# SPBPB7E8.02, Uncharacterized protein PB7E8.02, Schizosaccharomyces pombe

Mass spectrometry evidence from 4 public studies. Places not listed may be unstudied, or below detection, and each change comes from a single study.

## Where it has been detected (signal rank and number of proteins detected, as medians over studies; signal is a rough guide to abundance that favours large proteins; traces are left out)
  cultured cells | no. 1800 of 3000 (2 studies, 1500 to 2000)

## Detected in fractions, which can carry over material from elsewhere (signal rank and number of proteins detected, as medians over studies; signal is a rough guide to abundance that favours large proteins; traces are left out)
  cultured cells, culture medium | no. 480 of 2800 (1 study)

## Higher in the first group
  phosphate-free medium for 4 h vs before starvation, in Schizosaccharomyces pombe whole-cell lysates: 1.4x
  phosphate-free medium for 8 h vs before starvation, in Schizosaccharomyces pombe whole-cell lysates: 1.4x

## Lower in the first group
  phosphate-free medium for 24 h vs before starvation, in Schizosaccharomyces pombe whole-cell lysates: 1.4x